# Serum organic acids and bile acids in Apc Min/+ mice fed frankfurter-supplemented chow versus plain chow

Apc Min/+ mice carry an Apc mutation and spontaneously develop intestinal adenomas. Females were fed for 8 weeks either plain AIN76 chow or chow containing 15% freeze-dried frankfurter, a nitrite-cured pork sausage. Fasting serum was compared with a targeted panel of organic acids and bile acids. Bile acids are made in the liver, conjugated to taurine or glycine, and can be deconjugated by gut bacteria.

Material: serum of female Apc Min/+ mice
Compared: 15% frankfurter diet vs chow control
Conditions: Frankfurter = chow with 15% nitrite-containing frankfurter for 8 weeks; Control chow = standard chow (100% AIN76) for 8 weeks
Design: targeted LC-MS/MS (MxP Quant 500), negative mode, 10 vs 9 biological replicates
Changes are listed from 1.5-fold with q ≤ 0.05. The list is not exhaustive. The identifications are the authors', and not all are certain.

Of 13 compounds tested, 2 were higher and 4 lower in “Frankfurter” than in “Control chow”.

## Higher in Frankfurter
Cholic acid [9.2×]
Aconitic acid [1.7×]

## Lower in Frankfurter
Glycocholic acid [3.6×]
Taurocholic acid [3.2×]
Taurodeoxycholic acid [2.7×]
Hydroxyglutaric acid [2.4×]

Unconjugated cholic acid rises strongly, while its taurine and glycine conjugates and taurodeoxycholic acid fall. This pattern is consistent with greater bile acid deconjugation.